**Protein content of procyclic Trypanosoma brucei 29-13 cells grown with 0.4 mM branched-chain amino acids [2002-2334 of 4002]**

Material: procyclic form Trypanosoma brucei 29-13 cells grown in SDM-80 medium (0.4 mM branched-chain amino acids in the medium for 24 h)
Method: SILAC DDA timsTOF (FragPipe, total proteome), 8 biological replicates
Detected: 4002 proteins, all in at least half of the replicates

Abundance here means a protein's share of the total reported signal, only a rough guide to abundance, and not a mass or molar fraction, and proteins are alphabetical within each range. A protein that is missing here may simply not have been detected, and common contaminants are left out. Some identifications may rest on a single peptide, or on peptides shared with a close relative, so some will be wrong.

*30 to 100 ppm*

| gene name | description |
| --- | --- |
| MCA2 | Metacaspase-2 |
| Tb05.5K5.120 | adenylate cyclase |
| Tb05.5K5.20 |  |
| Tb05.5K5.60 |  |
| Tb11.v5.0195 |  |
| Tb11.v5.0326 |  |
| Tb11.v5.0397 |  |
| Tb11.v5.0434 |  |
| Tb11.v5.0485 |  |
| Tb11.v5.0489 |  |
| Tb11.v5.0532 |  |
| Tb11.v5.0553 |  |
| Tb11.v5.0686 |  |
| Tb11.v5.0689 |  |
| Tb11.v5.0707 |  |
| Tb11.v5.0774 |  |
| TB927.1.1220 | RWD domain-containing protein |
| TB927.1.1620 | ATP-dependent RNA helicase |
| Tb927.1.2580 |  |
| TB927.1.3010 | Uncharacterized protein |
| TB927.1.3110 | Soluble N-ethylmaleimide sensitive factor (NSF) attachment protein, putative |
| TB927.1.3300 | phosphatidylinositol-3,5-bisphosphate 3-phosphatase |
| Tb927.1.700 |  |
| Tb927.10.10130 |  |
| Tb927.10.10380 |  |
| Tb927.10.10420 |  |
| Tb927.10.11220 |  |
| Tb927.10.11340 |  |
| Tb927.10.11530 |  |
| Tb927.10.11990 |  |
| Tb927.10.12240 |  |
| Tb927.10.12490 |  |
| Tb927.10.12540 |  |
| Tb927.10.12720 |  |
| Tb927.10.12860 |  |
| Tb927.10.12940 |  |
| Tb927.10.13310 |  |
| Tb927.10.13320 |  |
| Tb927.10.13660 |  |
| Tb927.10.13830 |  |
| Tb927.10.13880 |  |
| Tb927.10.13960 |  |
| Tb927.10.14160 |  |
| Tb927.10.15220 |  |
| Tb927.10.15290 |  |
| Tb927.10.15420 | NADH dehydrogenase |
| Tb927.10.15740 |  |
| Tb927.10.1580 |  |
| Tb927.10.15810 |  |
| Tb927.10.2040 |  |
| Tb927.10.2190 |  |
| Tb927.10.2650 |  |
| Tb927.10.2700 |  |
| Tb927.10.3250 |  |
| Tb927.10.330 |  |
| Tb927.10.3670 |  |
| Tb927.10.370 |  |
| Tb927.10.3900 |  |
| Tb927.10.4060 |  |
| Tb927.10.4760 |  |
| Tb927.10.5540 |  |
| Tb927.10.5630 |  |
| Tb927.10.6670 |  |
| Tb927.10.6780 |  |
| Tb927.10.7110 |  |
| Tb927.10.7120 |  |
| Tb927.10.7580 |  |
| Tb927.10.760 |  |
| Tb927.10.7630 |  |
| Tb927.10.7740 |  |
| Tb927.10.7990 |  |
| Tb927.10.8000 |  |
| Tb927.10.8060 |  |
| Tb927.10.8210 |  |
| Tb927.10.8420 |  |
| Tb927.10.850 |  |
| Tb927.10.9080 |  |
| Tb927.10.9640 |  |
| Tb927.10.9720 |  |
| Tb927.10.9770 |  |
| Tb927.11.10130 |  |
| Tb927.11.10160 |  |
| Tb927.11.10270 |  |
| Tb927.11.10320 |  |
| Tb927.11.10340 |  |
| Tb927.11.1050 |  |
| Tb927.11.10640 |  |
| Tb927.11.10650 |  |
| Tb927.11.10840 |  |
| Tb927.11.10850 |  |
| Tb927.11.11120 |  |
| Tb927.11.11280 |  |
| Tb927.11.11480 |  |
| Tb927.11.1150 |  |
| Tb927.11.11630 |  |
| Tb927.11.12190 |  |
| Tb927.11.1260 |  |
| Tb927.11.12880 |  |
| Tb927.11.13290 |  |
| Tb927.11.1330 |  |
| Tb927.11.13470 |  |
| Tb927.11.13510 |  |
| Tb927.11.13520 |  |
| Tb927.11.13670 |  |
| Tb927.11.13710 |  |
| Tb927.11.14050 |  |
| Tb927.11.1410 |  |
| Tb927.11.14700 |  |
| Tb927.11.15020 |  |
| Tb927.11.1550 |  |
| Tb927.11.15630 |  |
| Tb927.11.16670 |  |
| Tb927.11.16870 |  |
| Tb927.11.2110 |  |
| Tb927.11.2200 |  |
| Tb927.11.2270 |  |
| Tb927.11.2930 |  |
| Tb927.11.3000 |  |
| Tb927.11.3340 |  |
| Tb927.11.3360 |  |
| Tb927.11.3550 |  |
| Tb927.11.3580 |  |
| Tb927.11.3750 |  |
| Tb927.11.4650 |  |
| Tb927.11.5030 |  |
| Tb927.11.5390 |  |
| Tb927.11.6010 |  |
| Tb927.11.6310 |  |
| Tb927.11.6320 |  |
| Tb927.11.6640 |  |
| Tb927.11.6820 |  |
| Tb927.11.7040 |  |
| Tb927.11.7210 |  |
| Tb927.11.7470 |  |
| Tb927.11.750 |  |
| Tb927.11.8120 |  |
| Tb927.11.8180 |  |
| Tb927.11.8290 |  |
| Tb927.11.8350 |  |
| Tb927.11.840 |  |
| Tb927.11.8700 |  |
| Tb927.11.8980 |  |
| Tb927.11.9180 |  |
| Tb927.11.9210 |  |
| Tb927.11.9440 |  |
| Tb927.11.9930 |  |
| Tb927.2.2240 |  |
| Tb927.2.2470 |  |
| Tb927.2.3020 |  |
| Tb927.2.3080 |  |
| Tb927.2.3370 |  |
| Tb927.2.6070 |  |
| Tb927.3.1150 |  |
| Tb927.3.1170 |  |
| Tb927.3.1210 |  |
| Tb927.3.1580 |  |
| Tb927.3.1720 |  |
| Tb927.3.2190 |  |
| Tb927.3.2350 |  |
| Tb927.3.2840 |  |
| Tb927.3.2890 |  |
| Tb927.3.3030 |  |
| Tb927.3.3040 |  |
| Tb927.3.3180 |  |
| Tb927.3.3200 |  |
| Tb927.3.3740 |  |
| Tb927.3.3890 |  |
| Tb927.3.4140 |  |
| Tb927.3.4630 |  |
| Tb927.3.5240 |  |
| Tb927.3.5280 |  |
| Tb927.3.620 |  |
| Tb927.3.720 |  |
| Tb927.3.940 |  |
| Tb927.3.970 |  |
| Tb927.4.1040 |  |
| Tb927.4.1170 |  |
| Tb927.4.1250 |  |
| Tb927.4.1380 |  |
| Tb927.4.1670 |  |
| Tb927.4.1710 |  |
| Tb927.4.2280 |  |
| Tb927.4.2350 |  |
| Tb927.4.2430 |  |
| Tb927.4.2600 |  |
| Tb927.4.2890 |  |
| Tb927.4.330 |  |
| Tb927.4.3490 |  |
| Tb927.4.4340 |  |
| Tb927.4.4570 |  |
| Tb927.4.5030 |  |
| Tb927.4.5120 |  |
| Tb927.4.5200 |  |
| Tb927.4.5240 |  |
| Tb927.4.5370 |  |
| Tb927.4.690 |  |
| Tb927.5.2060 |  |
| Tb927.5.2090 |  |
| Tb927.5.2100 |  |
| Tb927.5.2260 |  |
| Tb927.5.2270 |  |
| Tb927.5.2370 |  |
| Tb927.5.2380 |  |
| Tb927.5.2410 |  |
| Tb927.5.2560 |  |
| Tb927.5.2700 |  |
| Tb927.5.2770 |  |
| Tb927.5.2790 |  |
| Tb927.5.2820 |  |
| Tb927.5.3410 |  |
| Tb927.5.3940 |  |
| Tb927.5.4270 |  |
| Tb927.5.4290 |  |
| Tb927.5.510 |  |
| Tb927.5.530 |  |
| Tb927.5.680 |  |
| Tb927.5.820 |  |
| Tb927.5.970 |  |
| Tb927.5.980 |  |
| Tb927.6.1400 |  |
| Tb927.6.1590 |  |
| Tb927.6.1920 |  |
| Tb927.6.2050 |  |
| Tb927.6.2080 |  |
| Tb927.6.2090 |  |
| Tb927.6.2450 |  |
| Tb927.6.2720 |  |
| Tb927.6.2880 |  |
| Tb927.6.3160 |  |
| Tb927.6.3250 |  |
| Tb927.6.3670 |  |
| Tb927.6.4350 |  |
| Tb927.6.4500 |  |
| Tb927.6.5000 |  |
| Tb927.6.5010 |  |
| Tb927.6.5110 |  |
| Tb927.6.620 |  |
| Tb927.6.740 |  |
| Tb927.6.890 |  |
| Tb927.7.1100 |  |
| Tb927.7.1220 |  |
| Tb927.7.2760 |  |
| Tb927.7.2790 |  |
| Tb927.7.3080 |  |
| Tb927.7.3380 |  |
| Tb927.7.3590 |  |
| Tb927.7.3920 |  |
| Tb927.7.4000 |  |
| Tb927.7.4710 |  |
| Tb927.7.4950 |  |
| Tb927.7.5090 |  |
| Tb927.7.5300 |  |
| Tb927.7.5570 |  |
| Tb927.7.5910 |  |
| Tb927.7.6180 |  |
| Tb927.7.6230 |  |
| Tb927.7.6640 |  |
| Tb927.7.6660 |  |
| Tb927.7.760 |  |
| Tb927.7.910 |  |
| Tb927.8.1240 |  |
| Tb927.8.1260 |  |
| Tb927.8.1500 |  |
| Tb927.8.1540 |  |
| Tb927.8.1720 |  |
| Tb927.8.2080 |  |
| Tb927.8.2120 |  |
| Tb927.8.2290 |  |
| Tb927.8.2310 |  |
| Tb927.8.2570 |  |
| Tb927.8.2970 |  |
| Tb927.8.3020 |  |
| Tb927.8.3110 |  |
| Tb927.8.3300 |  |
| Tb927.8.3310 |  |
| Tb927.8.3630 |  |
| Tb927.8.3960 |  |
| Tb927.8.3970 |  |
| Tb927.8.4460 |  |
| Tb927.8.4660 |  |
| Tb927.8.4940 |  |
| Tb927.8.5070 |  |
| Tb927.8.5260 |  |
| Tb927.8.5280 |  |
| Tb927.8.5580 |  |
| Tb927.8.5760 |  |
| Tb927.8.5800 |  |
| Tb927.8.5820 |  |
| Tb927.8.5830 |  |
| Tb927.8.5890 |  |
| Tb927.8.6270 |  |
| Tb927.8.6910 |  |
| Tb927.8.6930 |  |
| Tb927.8.6960 |  |
| Tb927.8.6980 |  |
| Tb927.8.7480 |  |
| Tb927.9.10470 |  |
| Tb927.9.10490 |  |
| Tb927.9.11880 |  |
| Tb927.9.11940 |  |
| Tb927.9.12890 |  |
| Tb927.9.13030 |  |
| Tb927.9.13040 |  |
| Tb927.9.13070 |  |
| Tb927.9.13540 |  |
| Tb927.9.13580 |  |
| Tb927.9.1390 |  |
| Tb927.9.1400 |  |
| Tb927.9.14070 |  |
| Tb927.9.1410 |  |
| Tb927.9.14200 |  |
| Tb927.9.14290 |  |
| Tb927.9.14410 |  |
| Tb927.9.15050 |  |
| Tb927.9.1510 |  |
| Tb927.9.1560 |  |
| Tb927.9.1970 |  |
| Tb927.9.2270 |  |
| Tb927.9.2600 |  |
| Tb927.9.2940 |  |
| Tb927.9.4290 |  |
| Tb927.9.4360 |  |
| Tb927.9.4900 |  |
| Tb927.9.4910 |  |
| Tb927.9.5170 |  |
| Tb927.9.5410 |  |
| Tb927.9.5440 |  |
| Tb927.9.5710 |  |
| Tb927.9.6430 |  |
| Tb927.9.6539 |  |
| Tb927.9.7650 |  |
| Tb927.9.9010 |  |
| Tb927.9.9080 |  |